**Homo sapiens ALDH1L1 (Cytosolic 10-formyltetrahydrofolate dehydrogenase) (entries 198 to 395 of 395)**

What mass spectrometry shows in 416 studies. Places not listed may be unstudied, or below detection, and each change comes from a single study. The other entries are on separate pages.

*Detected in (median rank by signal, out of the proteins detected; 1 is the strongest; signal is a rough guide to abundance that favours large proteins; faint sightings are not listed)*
• craniopharyngioma: #2500 of 3600 (1 study)
• iPSC-derived endothelial cells: #3400 of 6700 (1 study)
• SK-N-BE(2) cells: #3100 of 5600 (1 study)
• pancreatic tumor: #3800 of 8200 (2 studies, 3600 to 4100)
• THP-1 cells (Homo sapiens with Semliki Forest virus): #3000 of 4900 (1 study)
• nasal epithelium ALI culture (Homo sapiens with Severe acute respiratory syndrome coronavirus 2): #2800 of 4300 (1 study)
• valve interstitial cells: #3700 of 7600 (1 study)
• CD4+CCR6+ T cells: #3000 of 5000 (1 study)
• hippocampal graft (Homo sapiens with Mus musculus): #3800 of 7600 (1 study)
• RH36 cells: #2900 of 4300 (1 study)
• nasal epithelium ALI culture: #2900 of 4300 (1 study)
• iPSC-derived neurons: #3600 of 6600 (1 study)
• NCI-H660 cells: #4400 of 9500 (1 study)
• colorectal cancer organoids: #3600 of 6400 (1 study)
• OPM-2 cells: #4100 of 8100 (1 study)
• tumor: #3600 of 6200 (1 study)
• SK-MEL-28 cells: #4800 of 11000 (1 study)
• MDA-MB-468 cells: #3900 of 7000 (2 studies, 1200 to 6600)
• HUVEC-CS cells: #3600 of 5900 (1 study)
• transplanted colon organoids: #3200 of 4700 (1 study)
• A549 cells: #4100 of 7700 (6 studies, 1500 to 5000)
• THP-1 cells: #3400 of 5100 (1 study)
• HT-1080 cells: #4400 of 8500 (2 studies, 4000 to 4700)
• iPSC-derived astrocytes: #3900 of 6800 (2 studies, 3900 to 4000)
• vertebra bone marrow: #3500 of 5400 (1 study)
• SK-N-BE(2) cells (Homo sapiens with Human alphaherpesvirus 3): #3600 of 5600 (1 study)
• medulloblastoma: #4200 of 7700 (2 studies, 4100 to 4300)
• medulloblastoma tumor: #4400 of 8300 (1 study)
• peripheral blood AML blasts: #3600 of 5500 (1 study)
• lung tumor: #4000 of 6600 (2 studies, 3600 to 4300)
• pelvis bone marrow: #3600 of 5500 (1 study)
• HCT-15 cells: #3700 of 5400 (1 study)
• SH-SY5Y cells: #4500 of 8100 (2 studies, 2400 to 6600)
• lung: #5000 of 9800 (2 studies, 3200 to 6800)
• HEK293 cells: #4300 of 7200 (2 studies, 2100 to 6500)
• NCI-H929 cells: #4700 of 8500 (1 study)
• trophectoderm-like cells: #4800 of 8600 (1 study)
• prostate cancer cells: #5100 of 9600 (1 study)
• RD cells: #4600 of 7700 (2 studies, 3100 to 6100)
• head and neck squamous cell carcinoma tumor: #5100 of 9200 (1 study)
• 293T cells (Homo sapiens with Severe acute respiratory syndrome coronavirus 2): #4700 of 7600 (1 study)
• iPSC-derived neural cells: #4900 of 8300 (1 study)
• 293T cells: #4800 of 7600 (1 study)
• cultured cancer cells: #5100 of 8300 (1 study)
• lentoid bodies: #5200 of 8700 (1 study)
• cancer cell lines: #4900 of 7300 (1 study)
• LP-1 cells: #5200 of 8100 (1 study)
• JJN-3 cells: #5700 of 8400 (1 study)

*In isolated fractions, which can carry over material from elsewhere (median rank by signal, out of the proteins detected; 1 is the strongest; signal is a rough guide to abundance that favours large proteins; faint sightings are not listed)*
• MDA-MB-231 cells, exosomes: #30 of 530 (1 study)
• liver, microsomes: #110 of 3800 (1 study)
• liver, mitochondria: #38 of 480 (1 study)
• liver, S9 fraction: #69 of 850 (1 study)
• angular gyrus, sarkosyl-insoluble fraction: #220 of 7500 (1 study)
• breast adipose tissue, extracellular vesicles: #120 of 2300 (1 study)
• liver, low-speed pellet: #160 of 3600 (1 study)
• Brodmann area 39 cortex, sarkosyl-insoluble fraction: #120 of 1200 (1 study)
• HCT116 cells, extracellular vesicles: #87 of 630 (1 study)
• cerebral cortex, synaptoneurosomes: #260 of 5400 (1 study)
• spinal cord, synaptoneurosomes: #280 of 5500 (1 study)
• HepaRG cells, culture medium: #110 of 640 (1 study)
• T cells, extracellular vesicles: #110 of 560 (1 study)
• kidney tubulointerstitium, extracellular matrix-enriched fraction: #180 of 1500 (1 study)
• angular gyrus, Sarkosyl-soluble fraction: #320 of 4000 (1 study)
• brain, total lysate: #180 of 1100 (1 study)
• liver, RIPA-soluble fraction: #260 of 2200 (1 study)
• blood serum, depleted of abundant proteins: #210 of 1200 (1 study)
• white matter, extracellular vesicles: #360 of 3500 (1 study)
• liver, RIPA-insoluble fraction: #250 of 1600 (1 study)
• frontal cortex, high-speed pellet: #220 of 1100 (1 study)
• glomerulus, cellular fraction: #320 of 2300 (1 study)
• retina, lysis buffer extract: #490 of 4400 (1 study)
• primary hepatocytes, culture medium: #250 of 870 (1 study)
• prefrontal cortex, large extracellular vesicles: #280 of 1100 (1 study)
• urine, extracellular vesicles: #470 of 2200 (4 studies, 360 to 690)
• frontal cortex, aggregate-depleted supernatant: #390 of 1500 (1 study)
• hippocampus, lysis buffer extract: #740 of 4300 (1 study)
• amniotic fluid, extracellular vesicles: #730 of 4100 (2 studies, 610 to 860)
• hippocampus, RIPA buffer extract: #750 of 4200 (1 study)
• engineered vascular tissue, ECM-enriched extract (guanidine): #1000 of 7800 (1 study)
• fibroblasts, mitochondria: #570 of 2300 (1 study)
• kidney tubulointerstitium, cellular fraction: #570 of 2000 (1 study)
• retina, RIPA buffer extract: #920 of 4600 (1 study)
• engineered vascular tissue, soluble extract: #1400 of 8100 (1 study)

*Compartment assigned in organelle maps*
• mitochondrion (UniProt gives cytoplasm and cytosol): MRC-5 cells, fibroblasts, HEK293 cells
• cytosol: A549 cells

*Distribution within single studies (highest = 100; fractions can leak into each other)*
• HCC1569 cells 100, SK-BR-3 cells 90, HCC1937 cells 69, HCC70 cells 61, down to LCC2 cells 28
• BT-20 cells 100, HCC1419 cells 16, HCC38 cells 13, HCC1143 cells 12, down to CAL-51 cells 7
• hepatocytes 100, Kupffer cells 2, hepatic stellate cells 2, liver sinusoidal endothelial cells 1
• foreskin fibroblasts 100, embryoid bodies 5, induced pluripotent stem cells 3
• foreskin fibroblasts 100, embryoid bodies 19, embryonic stem cells 14
• COR-L24 cells 100
• adipocytes 100, white adipose tissue 50, stromal vascular fraction 11
• SW1990 cells 100, PANC-1 cells 4, HPAC cells 2, AsPC-1 cells 1
• pancreatic stellate cells 100

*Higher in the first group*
• human A431 epidermoid carcinoma cells; gefitinib (48 h) vs untreated, both with BCL6 siRNA: 1.4-fold (n=3)
• primary human brain astrocytes cultured from healthy cortical tissue; HIV-1 and SARS-CoV-2 co-infection vs mock: 1.4-fold (n=3)
• human bone marrow-derived mesenchymal stromal cells expanded in culture; adipogenic differentiation (14 days) vs undifferentiated: 2.3-fold (n=5)
• human CHLA-25 Ewing sarcoma cells with doxycycline-inducible EWSR1-ERG shRNA; doxycycline-induced EWSR1-ERG knockdown vs untreated: 1.5-fold (n=3)
• cultured human cells (FamC set); Torin plus CK2 inhibitor vs Torin alone: 1.3-fold (n=4)
• adipocytes differentiated in culture from stromal vascular fraction cells of human subcutaneous adipose tissue; rosiglitazone vs solvent control: 6.3-fold (n=7)
• embryoid bodies differentiated from human H9 embryonic stem cells vs human H9 embryonic stem cells; embryoid body differentiation vs undifferentiated stem cells: 1.4-fold (n=3)
• human EW-1 Ewing sarcoma cells with doxycycline-inducible EWSR1-FLI1 shRNA; doxycycline-induced EWSR1-FLI1 knockdown vs untreated: 1.7-fold (n=3)
• human EW-3 Ewing sarcoma cells with doxycycline-inducible EWSR1-ERG shRNA; doxycycline-induced EWSR1-ERG knockdown vs untreated: 2.6-fold (n=3)
• human H1944 lung adenocarcinoma cells grown after hormone deprivation; hydrocortisone (2.75 µM, 48 h) vs vehicle: quantified only in hydrocortisone (n=3)
• human HT-1080 cells; PSTK knockout vs wild type: 11-fold (n=5)
• human HT-1080 cells; PSTK knockout vs wild type, both treated with BSO: 11-fold (n=5)
• human IMR-32 neuroblastoma cells stably transduced with shRNA lentivirus; PHLDA1 silencing vs control shRNA: 1.7-fold (n=5)
• total lysate of human IMR90 lung fibroblasts; replicative senescent vs proliferative: 2.6-fold (n=4)
• human IMR90 lung fibroblasts; replicative senescence vs proliferative cells: 1.7-fold (n=4)
• induced hepatocytes differentiated from human iPSCs in culture vs human induced pluripotent stem cells; induced hepatocytes vs iPSCs, both control: quantified only in iHep control (n=5)
• H9 human embryonic stem cells differentiating into induced neurons by NGN2 induction; day 1 vs day 0 of neuronal differentiation: 2.9-fold (n=2)
• H9 human embryonic stem cells differentiating into induced neurons by NGN2 induction; day 2 vs day 0 of neuronal differentiation: 9-fold (n=2)
• H9 human embryonic stem cells differentiating into induced neurons by NGN2 induction; day 4 vs day 0 of neuronal differentiation: 9.2-fold (n=2)
• H9 human embryonic stem cells differentiating into induced neurons by NGN2 induction; day 6 vs day 0 of neuronal differentiation: 4.5-fold (n=2); this study has 2 more such comparisons
• human iPSC-derived endothelial cells vs human induced pluripotent stem cells; iPSC-derived endothelial cells (day 21) vs undifferentiated iPSCs: 23-fold (n=3)
• human induced pluripotent stem cells differentiated into keratinocytes in culture; passage 0 vs day 17 of differentiation: 2.9-fold (n=5)
• human NGN3-inducible iPSC-derived neurons (NGN3m line) differentiated in culture; day 5 vs day 0 of doxycycline-induced NGN3 differentiation: quantified only in Day 5 (n=3)
• human Ff-I01 iPSCs differentiated into hepatocyte-like cells in 2D culture; day 11 of differentiation vs day 0 iPSCs: 4.5-fold (n=3)
• human Ff-I01 iPSCs differentiated into hepatocyte-like cells in 2D culture; day 13 of differentiation vs day 0 iPSCs: 8.9-fold (n=3)
• human Ff-I01 iPSCs differentiated into hepatocyte-like cells in 2D culture; day 17 of differentiation vs day 0 iPSCs: 7.1-fold (n=2)
• human Ff-I01 iPSCs differentiated into hepatocyte-like cells in 2D culture; day 21 of differentiation vs day 0 iPSCs: 8.7-fold (n=3)
• human jejunal enteroids derived from adult stem cells; basal-out suspension culture vs Matrigel culture, both in differentiation medium for 6 days: 6-fold (n=4)
• human K562 chronic myeloid leukemia cells and their imatinib-resistant derivative ImR; imatinib-resistant ImR vs parental K562, both drug-free: 1.7-fold (n=4)
• fresh-frozen tumour tissue from patients with liver or bile duct cancers; hepatocellular carcinoma vs intrahepatic cholangiocarcinoma on normal liver: 11-fold (n=6)
• human MDA-MB-231 breast cancer cells; palbociclib (7 days) vs DMSO, in serum-containing medium: 1.4-fold (n=2)
• human MHH-ES-1 Ewing sarcoma cells with doxycycline-inducible EWSR1-FLI1 shRNA; doxycycline-induced EWSR1-FLI1 knockdown vs untreated: 5-fold (n=3)
• human OCI-Ly8 diffuse large B cell lymphoma cells; EZH2 inhibitor vs DMSO: 1.7-fold (n=4)
• human POE Ewing sarcoma cells with doxycycline-inducible EWSR1-FLI1 shRNA; doxycycline-induced EWSR1-FLI1 knockdown vs untreated: 1.7-fold (n=3)
• human RC-K8 lymphoma cell clones; ZNF217 knockout vs wild type: 5.1-fold (n=4)
• human ReNcell neural stem cells differentiated into neurons; day 3 vs day 0 of neuronal induction, 2D culture: 2.8-fold (n=2)
• human ReNcell neural stem cells differentiated into neurons; day 8 vs day 0 of neuronal induction, 2D culture: 9.4-fold (n=2)
• human ReNcell neural stem cells differentiated into neurons; day 18 vs day 0 of neuronal induction, 2D culture: 38-fold (n=2)
• human ReNcell neural stem cells differentiated into neurons; day 3 vs day 0 of neuronal induction, 3D culture: 2.8-fold (n=2); this study has 2 more such comparisons
• human RH-1 Ewing sarcoma cells with doxycycline-inducible EWSR1-FLI1 shRNA; doxycycline-induced EWSR1-FLI1 knockdown vs untreated: 2.9-fold (n=3)
• human SK-ES-1 Ewing sarcoma cells with doxycycline-inducible EWSR1-FLI1 shRNA; doxycycline-induced EWSR1-FLI1 knockdown vs untreated: 2.1-fold (n=3)
• post-mortem middle temporal lobe grey matter from human donors; early-onset Alzheimer's disease vs age-matched cognitively unimpaired younger controls: 1.7-fold (n=11)
• human naive pluripotent stem cells differentiated in 2D culture toward trophectoderm; 2% DMSO vs N2B27 medium without DMSO: 1.6-fold

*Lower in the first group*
• adrenal gland tissue from children; adrenocortical tumour vs normal adrenal tissue: 5.1-fold (n=32)
• extracellular vesicles isolated from human amniotic fluid; term vs second trimester gestation: 3.8-fold (n=6)
• surgically resected breast tissue from patients with triple-negative breast cancer; triple-negative breast tumor vs matched adjacent non-tumor tissue: 3.2-fold (n=9)
• differentiated brown adipocytes cultured from human supraclavicular adipose tissue; siRNA vs scrambled control siRNA: 1.6-fold (n=4)
• human Calu-3 lung adenocarcinoma cells; ancestral SARS-CoV-2 (7 days) vs UV-inactivated ancestral virus: 1.5-fold (n=3)
• human Calu-3 lung adenocarcinoma cells; ancestral SARS-CoV-2 (7 days) vs not infected: 1.6-fold (n=3)
• human Calu-3 lung adenocarcinoma cells; alpha variant SARS-CoV-2 (7 days) vs not infected: 1.8-fold (n=3)
• chondrocytes freshly isolated from knee cartilage of people with osteoarthritis; high-grade (degraded) vs low-grade (intact) cartilage from the same patients: 1.3-fold (n=68)
• microdissected parenchymal regions of pancreas from pancreatic ductal adenocarcinoma patients; neoplastic parenchyma vs histologically healthy acinar parenchyma: 2.9-fold (n=9)
• 3D spheroids of primary human hepatocytes; serum-free substitute vs fetal bovine serum at seeding, 1 week culture: 2.1-fold (n=4)
• human HepG2 cells; PRMT6 knockout vs none, both in JMJD5 knockout cells: 1.8-fold (n=3)
• human HFF-1 foreskin fibroblasts; HCMV infection (72 h) vs mock, in wild-type cells: 1.5-fold (n=4)
• human HT-1080 cells; NCGC-6782 (1 µM, 24 h) vs DMSO: 1.5-fold (n=4)
• human Ff-I01 iPSCs differentiated into hepatocyte-like cells in 2D culture; day 4 of differentiation vs day 0 iPSCs: 1.9-fold (n=2)
• human Ff-I01 iPSCs differentiated into hepatocyte-like cells in 2D culture; day 7 of differentiation vs day 0 iPSCs: 1.9-fold (n=3)
• human K562 leukemia cells; CDS2 knockout vs control sgRNA: 1.6-fold (n=4)
• adjacent non-tumour kidney tissue from patients with chromophobe renal cell carcinoma; chromophobe renal cell carcinoma tumour vs adjacent healthy kidney tissue: 3.1-fold (n=10)
• liver tissue from patients with hepatocellular carcinoma; hepatocellular carcinoma tumor vs adjacent non-tumor tissue: 7.2-fold (n=124)
• liver tissue of hepatocellular carcinoma patients; hepatocellular carcinoma tumor vs matched adjacent non-tumor tissue: 4.9-fold (n=8)
• formalin-fixed paraffin-embedded liver tissue from patients with hepatocellular carcinoma; lymphocyte-rich hepatocellular carcinoma vs adjacent normal tissue: 2.2-fold (n=13)
• immune cell-depleted cell pellets (tumor, hepatocyte and stromal cells) from liver tissue of patients with hepatocellular carcinoma; hepatocellular carcinoma tumor vs adjacent non-tumorous liver: 2-fold (n=29)
• RIPA-soluble protein fraction of human liver tissue; severe alcohol-related hepatitis vs healthy liver: 9.6-fold (n=11)
• RIPA-soluble protein fraction of human liver tissue; alcohol-related cirrhosis vs healthy liver: 4.6-fold (n=11)
• RIPA-insoluble protein fraction of human liver tissue; severe alcohol-related hepatitis vs healthy liver: 11-fold (n=11)
• early-stage non-small cell lung cancer tumours; large cell carcinoma vs adenocarcinoma: 1.5-fold (n=22)
• early-stage non-small cell lung cancer tumours; large cell neuroendocrine carcinoma vs adenocarcinoma: 1.7-fold (n=10)
• formalin-fixed paraffin-embedded pancreas tissue from people; acinar cell carcinoma vs normal: 7-fold (n=9)
• formalin-fixed paraffin-embedded pancreas tissue from people; pancreatoblastoma vs normal: 25-fold (n=9)
• formalin-fixed paraffin-embedded pancreas tissue from people; pancreatic ductal adenocarcinoma vs normal: 9.9-fold (n=9)
• laser-microdissected cells from formalin-fixed prostate tissue of a patient with signet ring cell carcinoma; signet ring carcinoma cells vs non-cancerous epithelial cells: 2.5-fold (n=3)
• FFPE salivary gland tissue from patients; salivary duct carcinoma vs non-tumoral tissue: 16-fold (n=3)
• in vitro differentiated human SGBS adipocytes; 10 µM TBBPA vs DMSO (8 days): 2.5-fold (n=4)
• in vitro differentiated human SGBS adipocytes; 10 µM TCBPA vs DMSO (8 days): 2.3-fold (n=4)
• human U-2 OS osteosarcoma cells; 32 °C vs 37 °C in non-silencing control cells: 1.7-fold (n=4)
• human U-2 OS osteosarcoma cells; 39 °C vs 37 °C in non-silencing control cells: 1.6-fold (n=4)
• human UM-Chor1 chordoma cells expressing Cas9; TBXT-inhibiting DARPin D4 vs control DARPin E3_5, both with IGFBP3 knockout: 2.2-fold (n=3)

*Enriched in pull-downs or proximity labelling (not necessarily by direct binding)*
• pull-downs with NeutrAvidin beads from lysates of human bone marrow stromal cells; sHA1 pull-down vs biotin alone: 2.2-fold (n=5)
• pull-downs with NeutrAvidin beads from lysates of human bone marrow stromal cells; 6psHA pull-down vs biotin alone: 2.2-fold (n=5)
• acyl-biotin exchange pull-downs from human HEK293T cells; with hydroxylamine vs without hydroxylamine: quantified only in with hydroxylamine (n=2)

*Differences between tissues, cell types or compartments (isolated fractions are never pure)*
• Homo sapiens; primary adipocytes vs stromal vascular fraction: 8.5-fold higher (n=7)
• cortical brain tissue of healthy adult humans; isolated cerebral vessels vs bulk cortical tissue: 13-fold lower (n=4)
• Homo sapiens; fibroblasts vs iPSCs: 21-fold higher (n=3)
• Homo sapiens; foreskin fibroblasts vs H9 embryonic stem cells: 7.2-fold higher (n=3)
• Homo sapiens; hepatic stellate cells vs hepatocytes: 43-fold lower (n=3)
• Homo sapiens; HepG2 cells vs PH5CH hepatocytes: 18-fold higher (n=3)
• Homo sapiens; HLE cells vs PH5CH hepatocytes: 42-fold higher (n=3)
• Homo sapiens; liver sinusoidal endothelial cells vs hepatocytes: 330-fold lower (n=3)
• serum-free conditioned medium of human MRC5 lung fibroblasts; extracellular vesicle fraction vs soluble factor fraction: 12-fold higher (n=5)
• Homo sapiens; ductal organoids vs exocrine tissue: 42-fold lower (n=2)
• Homo sapiens; islets vs exocrine tissue, non-pregnant: 3.9-fold lower (n=6)
• Homo sapiens skeletal muscle; type II vs type I fibers, before training: 1.9-fold higher (n=12)
• Homo sapiens skeletal muscle; type II vs type I fibers, before training: 1.8-fold higher (n=12)
• Homo sapiens skeletal muscle fibers; fast-twitch vs slow-twitch fibers, before training: 1.8-fold higher (n=5)
• Homo sapiens; subacromial bursa vs supraspinatus tendon: 1.7-fold higher (n=7)
• Homo sapiens; type 2 vs type 1 fibres, before training: 1.6-fold higher (n=5)
• Homo sapiens; visceral vs subcutaneous adipose tissue: 4.3-fold higher (n=32)
• Homo sapiens; whole adipose tissue vs stromal vascular fraction: 4.8-fold higher (n=7)

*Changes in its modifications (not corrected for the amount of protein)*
• K21 ubiquitylation (GlyGly on lysine) (O75891): left atrial appendage tissue of patients undergoing cardiac valve surgery; atrial fibrillation vs sinus rhythm: 1.7-fold lower (n=3)
• K660 acetylation (O75891): human JJN3 multiple myeloma cells; KANSL2 knockout vs wild type: 1.6-fold lower (n=4)
• K669 acetylation (O75891): human HAP1 cells; catalytically inactive HDAC2 transgene vs wild type: 1.7-fold higher (n=3)
• S354 phosphorylation (O75891): differentiated human SGBS adipocytes at day 12; 2 µM rosiglitazone vs solvent control: quantified only in rosiglitazone (n=4)